# Danio rerio iba57 (Iron-sulfur cluster assembly factor IBA57, mitochondrial)

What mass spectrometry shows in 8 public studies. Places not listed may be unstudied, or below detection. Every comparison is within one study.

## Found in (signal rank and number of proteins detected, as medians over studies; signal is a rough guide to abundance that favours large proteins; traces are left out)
- ventricle — #1300 of 5000 (1 study)
- brain — #510 of 800 (1 study)
- atrium — #1400 of 5300 (1 study)
- retina — #810 of 1300 (1 study)
- embryo — #2400 of 5700 (2 studies, 1300 to 3400)
- liver — #2500 of 5200 (1 study)
- sperm — #2400 of 4700 (1 study)
- larval trunk — #4500 of 6800 (1 study)